## Metabolites in mycelium of Beauveria bassiana strain Bov2 grown on Sabouraud agar

Beauveria bassiana is an insect-killing fungus used in biological pest control. Here strain Bov2 was grown alone for 14 days at 28 °C in the dark on Sabouraud agar. The mycelium was then scraped off, ground in liquid nitrogen, extracted with methanol, chloroform and water, and analysed by gas chromatography–mass spectrometry, with compounds named by spectral library matching.

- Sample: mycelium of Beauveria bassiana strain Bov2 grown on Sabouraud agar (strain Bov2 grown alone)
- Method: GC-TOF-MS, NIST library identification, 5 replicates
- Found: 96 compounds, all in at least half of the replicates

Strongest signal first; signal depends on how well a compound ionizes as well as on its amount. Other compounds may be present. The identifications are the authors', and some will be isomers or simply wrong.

1. Ribitol
2. Mannitol
3. GABA
4. Pyroglutamic acid
5. Alanine
6. Glycerol
7. Aspartic acid
8. Serine
9. Threonine
10. Glycerol 3-phosphate
11. Glucose
12. Myo-inositol 1-phosphate
13. Lysine; found in 4 of 5
14. N-Acetylglucosamine
15. Mannose
16. 3-Deoxyhexitol
17. Leucine
18. Proline
19. Glycine
20. Citric acid
21. Glutamic acid
22. Isoleucine
23. Tyrosine
24. Ornithine
25. Valine
26. Glutamine; found in 3 of 5
27. Linoleic acid
28. Asparagine
29. Phenylalanine
30. Guanosine; found in 3 of 5
31. myo-Inositol
32. Malic acid
33. Galactaric acid
34. Gulonic acid
35. Adenosine
36. Uracil
37. Palmitic acid
38. Tryptophan
39. Cystathionine
40. Succinic acid; found in 3 of 5
41. MG 16:0
42. Talose
43. Fumaric acid
44. Uridine
45. Sorbitol
46. Lactic acid
47. Putrescine
48. N-Acetyllysine; found in 3 of 5
49. Histidine; found in 4 of 5
50. Galactose; found in 4 of 5
51. Erythritol; found in 4 of 5
52. Methyl galactoside; found in 4 of 5
53. Monostearin
54. Glyceric acid
55. Aminomalonic acid; found in 4 of 5
56. Lyxose
57. 2-Deoxyribose; found in 3 of 5
58. Gluconic acid phosphate; found in 3 of 5
59. Cysteine
60. Inosine
61. Deoxyguanosine; found in 3 of 5
62. Methyl phosphate
63. Val-Leu; found in 4 of 5
64. Leucyl-Glycine; found in 3 of 5
65. 1,3-Butanediol
66. cis-4-Decene-1,10-dioic acid; found in 3 of 5
67. Deoxyadenosine; found in 4 of 5
68. Fucose; found in 3 of 5
69. 5-Methyluridine
70. Xylose; found in 4 of 5
71. Ethyl glucoside
72. Glyceryl glycoside; found in 4 of 5
73. Ribonic acid
74. Pipecolic acid; found in 4 of 5
75. Norvaline; found in 4 of 5
76. Fructose; found in 3 of 5
77. Hexose phosphate; found in 3 of 5
78. Valyl-Valine; found in 3 of 5
79. Acetic acid
80. Tyramine; found in 3 of 5
81. Heptadecanoic acid; found in 4 of 5
82. Pseudouridine
83. Norleucine; found in 4 of 5
84. 2-Pyrrolidinone
85. 4-Hydroxybutyric acid
86. Methionine; found in 4 of 5
87. 1,2-Hexadecanediol; found in 4 of 5
88. AMP; found in 3 of 5
89. Alanylglycine; found in 4 of 5
90. Cystine; found in 3 of 5
91. Methylmaleic acid; found in 4 of 5
92. Deoxyglucose; found in 3 of 5
93. Ala-beta-Ala; found in 3 of 5
94. UMP; found in 3 of 5
95. Homoserine; found in 3 of 5
96. Thymine; found in 4 of 5

Sugar alcohols lead the list, with ribitol and mannitol on top and glycerol close behind; mannitol is a classic storage and stress-protective polyol in filamentous fungi. Free amino acids and GABA also rank high. Pyroglutamic acid can form from glutamine and glutamate during derivatization, and mycelium scraped from agar may carry over some medium glucose.